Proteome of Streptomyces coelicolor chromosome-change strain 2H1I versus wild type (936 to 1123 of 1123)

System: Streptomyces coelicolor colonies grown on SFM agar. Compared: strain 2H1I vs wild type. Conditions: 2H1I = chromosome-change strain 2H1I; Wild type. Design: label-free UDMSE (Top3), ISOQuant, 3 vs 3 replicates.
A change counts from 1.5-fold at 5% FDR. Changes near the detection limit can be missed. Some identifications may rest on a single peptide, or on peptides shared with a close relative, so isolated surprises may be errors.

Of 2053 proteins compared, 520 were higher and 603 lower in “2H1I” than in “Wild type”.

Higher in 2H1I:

| Gene or accession | Protein | Fold | Consistent replicates |
| --- | --- | --- | --- |
| SCO5655 | Aminotransferase | 1.7-fold | 3/3 |
| SCO3815 |  | 1.7-fold | 3/3 |
| cseB | Transcriptional regulatory protein CseB | 1.7-fold | 3/3 |
| SCO5393 | ABC transporter ATP-binding subunit | 1.7-fold | 3/3 |
| SCO5513 |  | 1.7-fold | 3/3 |
| SCO0913 |  | 1.7-fold | 3/3 |
| SCO5329 | DUF262 domain-containing protein | 1.7-fold | 3/3 |
| ribH | 6,7-dimethyl-8-ribityllumazine synthase | 1.7-fold | 3/3 |
| SCO5397 | Large Ala/Glu-rich protein | 1.7-fold | 3/3 |
| SCO3051 |  | 1.7-fold | 3/3 |
| vdh | Valine dehydrogenase | 1.7-fold | 3/3 |
| SCO4366 |  | 1.7-fold | 3/3 |
| sodF1 | Superoxide dismutase [Fe-Zn] 1 | 1.7-fold | 3/3 |
| SCO2181 |  | 1.7-fold | 3/3 |
| SCO4916 | Phosphomannomutase | 1.7-fold | 3/3 |
| SCO5367 |  | 1.7-fold | 3/3 |
| SCO3899 | Myo-inositol-1-phosphate synthase GAPDH-like domain-containing protein | 1.7-fold | 3/3 |
| SCO5281 | Multifunctional 2-oxoglutarate metabolism enzyme | 1.7-fold | 3/3 |
| SCO1801 | Two component response regulator | 1.7-fold | 3/3 |
| SCO1210 | Transcriptional regulatory protein | 1.7-fold | 3/3 |
| SCO6422 |  | 1.7-fold | 3/3 |
| SCO0384 | Membrane protein | 1.7-fold | 3/3 |
| SCO5262 | Dehydrogenase | 1.7-fold | 3/3 |
| SCO1345 |  | 1.7-fold | 3/3 |
| SCO3182 |  | 1.6-fold | 3/3 |
| SCO1082 | Electron transfer flavoprotein subunit beta | 1.6-fold | 3/3 |
| SCO6085 | Aminoglycoside phosphotransferase domain-containing protein | 1.6-fold | 3/3 |
| SCO1116 | Secreted protein | 1.6-fold | 3/3 |
| ppa | Inorganic pyrophosphatase | 1.6-fold | 3/3 |
| dxs1 | 1-deoxy-D-xylulose-5-phosphate synthase 1 | 1.6-fold | 3/3 |
| SCO3109 |  | 1.6-fold | 3/3 |
| rpe | Ribulose-phosphate 3-epimerase | 1.6-fold | 3/3 |
| SCO4912 | Aldehyde dehydrogenase | 1.6-fold | 3/3 |
| SCO4584 | Membrane protein | 1.6-fold | 3/3 |
| atpG | ATP synthase gamma chain | 1.6-fold | 3/3 |
| SCO1840 | ABC transporter ATP binding protein | 1.6-fold | 3/3 |
| hisD | Histidinol dehydrogenase | 1.6-fold | 3/3 |
| SCO1591 | 3-hydroxyacyl-CoA dehydrogenase | 1.6-fold | 3/3 |
| SCO2780 | Secreted protein | 1.6-fold | 3/3 |
| SCO3079 | Thiolase | 1.6-fold | 3/3 |
| pdxH | Pyridoxine/pyridoxamine 5'-phosphate oxidase | 1.6-fold | 3/3 |
| pepPI | Xaa-Pro aminopeptidase 1 | 1.6-fold | 3/3 |
| tig | Trigger factor | 1.6-fold | 3/3 |
| SCO1925 | Fe-S cluster assembly protein SufB | 1.6-fold | 3/3 |
| leuA | 2-isopropylmalate synthase | 1.6-fold | 3/3 |
| SCO2180 |  | 1.6-fold | 3/3 |
| era | GTPase Era | 1.6-fold | 3/3 |
| SCO5423 |  | 1.6-fold | 3/3 |
| SCO1691 | TetR transcriptional regulator | 1.6-fold | 3/3 |
| SCO5552 | Regulator | 1.6-fold | 3/3 |
| SCO5152 | Iron-sulfur cluster carrier protein | 1.6-fold | 3/3 |
| dapD | 2,3,4,5-tetrahydropyridine-2,6-dicarboxylate N-succinyltransferase | 1.6-fold | 3/3 |
| aroC | Chorismate synthase | 1.6-fold | 3/3 |
| prfB | Peptide chain release factor 2 | 1.6-fold | 3/3 |
| SCO4792 | Two-component system DNA-binding response regulator | 1.6-fold | 3/3 |
| SCO4930 | enoyl-CoA hydratase | 1.6-fold | 3/3 |
| SCO1901 | 2-deoxy-scyllo-inosamine dehydrogenase | 1.6-fold | 3/3 |
| SCO1808 | Phosphoserine phosphatase | 1.5-fold | 3/3 |
| SCO1374 | Secreted protein | 1.5-fold | 3/3 |
| SCO5265 | DUF4097 domain-containing protein | 1.5-fold | 3/3 |
| SCO7000 |  | 1.5-fold | 3/3 |
| fbpC | Fe(3+) ions import ATP-binding protein FbpC | 1.5-fold | 3/3 |
| glgE2 | Alpha-1,4-glucan:maltose-1-phosphate maltosyltransferase 2 | 1.5-fold | 3/3 |
| hisB | Imidazoleglycerol-phosphate dehydratase | 1.5-fold | 3/3 |
| SCO2377 | Aldo/keto reductase | 1.5-fold | 3/3 |
| secY | Protein translocase subunit SecY | 1.5-fold | 3/3 |
| SCO6569 | Secreted solute binding protein | 1.5-fold | 3/3 |
| rplQ | Large ribosomal subunit protein bL17 | 1.5-fold | 3/3 |
| SCO1081 | Electron transfer flavoprotein, alpha subunit | 1.5-fold | 3/3 |
| SCO1073 | Hydrogenase | 1.5-fold | 3/3 |
| rplP | Large ribosomal subunit protein uL16 | 1.5-fold | 3/3 |
| SCO2917 | Nicotinate phosphoribosyltransferase | 1.5-fold | 3/3 |
| SCO5059 |  | 1.5-fold | 3/3 |
| SCO3100 | NTP pyrophosphohydrolase MazG-like domain-containing protein | 1.5-fold | 3/3 |
| hemL | Glutamate-1-semialdehyde 2,1-aminomutase | 1.5-fold | 3/3 |
| SCO1909 | ABM domain-containing protein | 1.5-fold | 3/3 |
| SCO2077 | Cell wall synthesis protein Wag31 | 1.5-fold | 3/3 |
| infA | Translation initiation factor IF-1 | 1.5-fold | 3/3 |
| purL | Phosphoribosylformylglycinamidine synthase subunit PurL | 1.5-fold | 3/3 |
| SCO6407 | Glutathione hydrolase proenzyme | 1.5-fold | 3/3 |
| glyA | Serine hydroxymethyltransferase | 1.5-fold | 3/3 |

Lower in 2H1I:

| Id | Protein name | Fold | Consistent replicates |
| --- | --- | --- | --- |
| SCO4961 | MarR-family transcriptional regulator | 1.8-fold | 3/3 |
| SCO2461 | Secreted protein | 1.8-fold | 3/3 |
| SCO0385 | Membrane protein | 1.8-fold | 3/3 |
| SCO6140 | Two-component system response regulator | 1.8-fold | 2/2 |
| SCO2900 | Membrane protein | 1.8-fold | 3/3 |
| SCO1548 | Transcription factor zinc-finger domain-containing protein | 1.8-fold | 3/3 |
| glgE1 | Alpha-1,4-glucan:maltose-1-phosphate maltosyltransferase 1 | 1.8-fold | 3/3 |
| SCO4403 |  | 1.8-fold | 3/3 |
| SCO0907 | Dehydrogenase | 1.8-fold | 3/3 |
| SCO5192 | ABC1 atypical kinase-like domain-containing protein | 1.8-fold | 3/3 |
| SCO5748 | Circadian input-output histidine kinase CikA | 1.8-fold | 3/3 |
| SCO3677 | Purine phosphoribosyltransferase | 1.8-fold | 3/3 |
| SCO3353 | Uncharacterized protein | 1.8-fold | 3/3 |
| SCO1796 | Secreted protein | 1.8-fold | 3/3 |
| SCO3385 | L-allo-threonine aldolase | 1.8-fold | 3/3 |
| SCO0906 | Pyridoxamine 5'-phosphate oxidase N-terminal domain-containing protein | 1.8-fold | 3/3 |
| fmt | Methionyl-tRNA formyltransferase | 1.8-fold | 3/3 |
| SCO0526 | Possible oxidoreductase | 1.8-fold | 3/3 |
| SCO5650 | Membrane protein | 1.8-fold | 3/3 |
| SCO5005 | Hypothetical proten SCK15.07 | 1.8-fold | 3/3 |
| SCO5465 | Pyrroline-5-carboxylate reductase catalytic N-terminal domain-containing protein | 1.8-fold | 3/3 |
| SCO5622 | Transcriptional regulator | 1.8-fold | 2/2 |
| SCO0777 | GST C-terminal domain-containing protein | 1.8-fold | 3/3 |
| SCO6966 | Lipase | 1.8-fold | 3/3 |
| bldN | ECF RNA polymerase sigma factor BldN | 1.8-fold | 3/3 |
| SCO4026 | ATP binding protein | 1.8-fold | 3/3 |
| SCO6995 | Protease | 1.7-fold | 3/3 |
| hisF | Imidazole glycerol phosphate synthase subunit HisF | 1.7-fold | 3/3 |
| SCO4298 | Carboxylic ester hydrolase | 1.7-fold | 3/3 |
| allB | Allantoinase | 1.7-fold | 3/3 |
| SCO1191 | MarR-family transcriptional regulator | 1.7-fold | 2/2 |
| SCO2338 | O-methyltransferase | 1.7-fold | 3/3 |
| SCO4179 | Ferric nitrobindin-like protein | 1.7-fold | 3/3 |
| SCO5704 |  | 1.7-fold | 3/3 |
| SCO3856 | Peptidyl-prolyl cis-trans isomerase | 1.7-fold | 3/3 |
| SCO6608 | Secreted protein | 1.7-fold | 3/3 |
| SCO5113 |  | 1.7-fold | 3/3 |
| SCO2611 |  | 1.7-fold | 3/3 |
| SCO0741 | Oxidoreductase | 1.7-fold | 3/3 |
| SCO0782 | Putative ribose-phosphate pyrophosphokinase | 1.7-fold | 3/3 |
| SCO2271 | Htaa domain-containing protein | 1.7-fold | 3/3 |
| SCO2219 | Tetratrico peptide repeat group 5 domain-containing protein | 1.7-fold | 3/3 |
| SCO6272 | Secreted FAD-binding protein | 1.7-fold | 3/3 |
| dapB | 4-hydroxy-tetrahydrodipicolinate reductase | 1.7-fold | 3/3 |
| SCO1384 | FHA domain-containing protein | 1.7-fold | 3/3 |
| SCO4751 | Acetyltransferase | 1.7-fold | 3/3 |
| SCO3614 |  | 1.7-fold | 3/3 |
| SCO4230 | Sensory transduction protein RegX3 | 1.7-fold | 3/3 |
| afsQ1 | Transcriptional regulatory protein AfsQ1 | 1.7-fold | 3/3 |
| SCO5357 |  | 1.7-fold | 3/3 |
| SCO5854 | Thiosulfate sulfurtransferase | 1.7-fold | 3/3 |
| SCO5546 | Fumarylacetoacetate hydrolase family protein | 1.6-fold | 3/3 |
| SCO5508 | Oxidoreductase | 1.6-fold | 3/3 |
| SCO3659 | YbjN domain-containing protein | 1.6-fold | 3/3 |
| SCO5817 | DNA hydrolase with mutT domain | 1.6-fold | 3/3 |
| SCO4352 | Oxidoreductase | 1.6-fold | 3/3 |
| SCO6199 | Secreted esterase | 1.6-fold | 3/3 |
| SCO3977 | Protease (Putative secreted protein) | 1.6-fold | 3/3 |
| SCO4593 | NAD(P)-binding domain-containing protein | 1.6-fold | 3/3 |
| SCO1423 | Glycosyl transferase | 1.6-fold | 3/3 |
| SCO4575 |  | 1.6-fold | 3/3 |
| SCO1553 | uroporphyrinogen-III C-methyltransferase | 1.6-fold | 3/3 |
| SCO2447 | Trypsin-co-occurring domain-containing protein | 1.6-fold | 3/3 |
| SCO0498 | L-lysine N6-monooxygenase MbtG | 1.6-fold | 3/3 |
| SCO5586 |  | 1.6-fold | 3/3 |
| SCO3498 | Secreted protein | 1.6-fold | 3/3 |
| SCO0975 |  | 1.6-fold | 3/3 |
| SCO0945 | Formamidopyrimidine-DNA glycosylase | 1.6-fold | 3/3 |
| glnA4 | Gamma-glutamylethanolamide synthetase GlnA4 | 1.6-fold | 3/3 |
| rnc | Ribonuclease 3 | 1.6-fold | 3/3 |
| SCO4199 | Heparin-binding hemagglutinin | 1.6-fold | 3/3 |
| SCO1839 | Transcriptional regulator | 1.6-fold | 3/3 |
| SCO4441 | DNA-binding protein | 1.6-fold | 2/2 |
| def1 | Peptide deformylase 1 | 1.6-fold | 3/3 |
| SCO3058 | Dipeptidase | 1.6-fold | 3/3 |
| thiE | Thiamine-phosphate synthase | 1.6-fold | 3/3 |
| SCO6906 | DUF4935 domain-containing protein | 1.6-fold | 3/3 |
| SCO3658 | Probable N-succinyldiaminopimelate aminotransferase DapC | 1.6-fold | 3/3 |
| SCO4137 | DUF47 domain-containing protein | 1.6-fold | 3/3 |
| SCO3569 |  | 1.6-fold | 3/3 |
| SCO6975 | Acetolactate synthase | 1.6-fold | 3/3 |
| SCO3307 | SAM-dependent methyltransferase | 1.6-fold | 3/3 |
| SCO4637 | MaoC-like domain-containing protein | 1.6-fold | 3/3 |
| SCO1502 | Secreted protein | 1.6-fold | 3/3 |
| nusG | Transcription termination/antitermination protein NusG | 1.6-fold | 3/3 |
| SCO5844 | Alkaline phosphatase family protein | 1.6-fold | 2/2 |
| SCO5145 | DUF3117 domain-containing protein | 1.5-fold | 3/3 |
| SCO3412 | UPF0145 protein SCO3412 | 1.5-fold | 3/3 |
| SCO3028 |  | 1.5-fold | 3/3 |
| SCO3024 | Transport protein | 1.5-fold | 3/3 |
| SCO4590 | Glyoxalase-like domain-containing protein | 1.5-fold | 3/3 |
| SCO6670 | Glucosidase | 1.5-fold | 3/3 |
| secF | Protein translocase subunit SecF | 1.5-fold | 3/3 |
| SCO4776 | Serine/threonine protein kinase | 1.5-fold | 3/3 |
| SCO5040 | protein-serine/threonine phosphatase | 1.5-fold | 3/3 |
| SCO2816 | Luciferase-like domain-containing protein | 1.5-fold | 3/3 |
| SCO6078 | Malto-oligosyltrehalose trehalohydrolase | 1.5-fold | 3/3 |
| SCO3859 | DNA-binding protein | 1.5-fold | 3/3 |
| SCO5869 | DUF3710 domain-containing protein | 1.5-fold | 3/3 |
| SCO1809 | Histidine phosphatase family protein | 1.5-fold | 3/3 |
| SCO4596 | Two-component system response regulator | 1.5-fold | 3/3 |
| SCO1657 | Methionine synthase | 1.5-fold | 3/3 |
| SCO5776 |  | 1.5-fold | 3/3 |
| SCO3026 | Bifunctional glucose-6-phosphate/mannose-6-phosphate isomerase C-terminal domain-containing protein | 1.5-fold | 3/3 |
| SCO6449 | Dehydrogenase | 1.5-fold | 3/3 |
| SCO2387 |  | 1.5-fold | 3/3 |
| SCO3545 | Transferase | 1.5-fold | 3/3 |